## Hepatocyte nuclear factor 3-beta (FOXA2), Homo sapiens [Q9Y261]

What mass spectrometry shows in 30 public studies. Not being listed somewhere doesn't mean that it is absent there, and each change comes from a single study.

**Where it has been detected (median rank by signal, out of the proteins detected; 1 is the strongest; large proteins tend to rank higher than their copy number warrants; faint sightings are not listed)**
  PSN1 cells: #2200 of 8900 (1 study)
  hESC-derived organoids: #2500 of 7200 (1 study)
  liver metastasis: #2900 of 7000 (1 study)
  Huh7 cells (Homo sapiens with Severe acute respiratory syndrome coronavirus 2): #2300 of 4200 (1 study)
  induced hepatocytes: #3000 of 5900 (1 study)
  SW620 cells: #3800 of 7900 (1 study)
  giant cell tumor of bone cells: #4500 of 7000 (1 study)
  Huh7 cells: #5200 of 9000 (4 studies, 4100 to 5700)
  SW480 cells: #4900 of 7900 (1 study)
  A549 cells: #4900 of 8000 (3 studies, 4200 to 5000)
  Huh7 cells (Homo sapiens with MERS coronavirus): #4700 of 6900 (1 study)
  PANC-1 cells: #5300 of 8500 (2 studies, 5100 to 5400)
  A549 cells (Homo sapiens with Influenza A virus): #5300 of 8600 (1 study)
  LM2 cells: #5000 of 7400 (1 study)
  HepG2 cells: #5200 of 7800 (3 studies, 4900 to 5400)
  iPSC-derived cardiomyocytes: #7200 of 11000 (1 study)

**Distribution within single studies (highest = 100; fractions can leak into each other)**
  HuH-6 cells 100, Huh7 cells 81, HepG2 cells 54, Hep3B cells 49, down to HuH-1 cells 13
  Huh-6 cells 100, Huh7 cells 80, HepG2 cells 54, Hep3B cells 49, down to HuH-1 cells 13

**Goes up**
  induced hepatocytes vs iPSCs, both control, in induced hepatocytes differentiated from human iPSCs in culture vs human induced pluripotent stem cells: quantified only in iHep control (n=5)
  day 7 of differentiation vs day 0 iPSCs, in human Ff-I01 iPSCs differentiated into hepatocyte-like cells in 2D culture: 3.9-fold (n=3)
  day 9 of differentiation vs day 0 iPSCs, in human Ff-I01 iPSCs differentiated into hepatocyte-like cells in 2D culture: 2.9-fold (n=3)
  day 11 of differentiation vs day 0 iPSCs, in human Ff-I01 iPSCs differentiated into hepatocyte-like cells in 2D culture: 3.1-fold (n=3)
  large cell neuroendocrine carcinoma vs adenocarcinoma, in early-stage non-small cell lung cancer tumours: 1.6-fold (n=10)
  long-term estrogen-deprived (LTED) vs parental, both serum-starved and unstimulated, in human MCF7 breast cancer cells: 1.7-fold (n=3)
  SW620 vs SW480 cells, in human SW620 colorectal adenocarcinoma cells vs human SW480 colorectal adenocarcinoma cells: 2.1-fold (n=3)

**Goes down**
  cisplatin vs dimethylformamide vehicle, in human A549 lung carcinoma cells: 1.8-fold (n=5)
  day 7 of neuronal induction vs undifferentiated iPSCs, in human iPSC-derived cells carrying doxycycline-inducible NGN2, cultured feeder-free: quantified only in iPSC (n=3)
  day 14 of neuronal induction vs undifferentiated iPSCs, in human iPSC-derived cells carrying doxycycline-inducible NGN2, cultured feeder-free: quantified only in iPSC (n=3)
  squamous cell carcinoma vs adenocarcinoma, in early-stage non-small cell lung cancer tumours: 1.5-fold (n=32)
  PRLX-93936 (500 nM, 10 h) vs DMSO, in human PANC-1 pancreatic cancer cells: 2.2-fold (n=3)
  RMC-7977 (168 h) vs DMSO, in human PANC-1 pancreatic cancer cells: 2.6-fold (n=3)

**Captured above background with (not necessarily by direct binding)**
  FOXA1-BioID vs GFP-BioID, in streptavidin pull-downs of BioID fusions from human NCI-H660 cells: quantified only in FOXA1 bait (n=3)
  FOXA2-BioID vs GFP-BioID, in streptavidin pull-downs of BioID fusions from human NCI-H660 cells: quantified only in FOXA2 bait (n=3)
  TurboID-Δ133p53β pull-down vs TurboID alone, in streptavidin pull-downs from human U2OS Flp-In T-REx cells expressing TurboID fusions, induced with tetracycline for 24 h: quantified only in Δ133p53β (n=3)

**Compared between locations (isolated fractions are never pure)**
  HepG2 cells vs PH5CH hepatocytes, in Homo sapiens: 2.9-fold higher (n=3)

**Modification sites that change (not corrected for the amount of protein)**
  S223 phosphorylation (Q9Y261): MRTX1257 (24 h) vs DMSO, in human NCI-H358 lung cancer cells: 3.8-fold lower (n=4)
  S223 phosphorylation (Q9Y261): vvDD-IL2 vaccinia virus infection vs mock, in human PANC-1 pancreatic carcinoma cells: 1.4-fold lower (n=4)
  S303 phosphorylation (Q9Y261): MRTX1257 (24 h) vs DMSO, in human NCI-H358 lung cancer cells: 3.6-fold lower (n=4)
  S303 phosphorylation (Q9Y261): MRTX1257 (72 h) vs DMSO, in human NCI-H358 lung cancer cells: 1.7-fold lower (n=4)
  S309 phosphorylation (Q9Y261): MRTX1257 (24 h) vs DMSO, in human NCI-H358 lung cancer cells: 3.7-fold lower (n=4)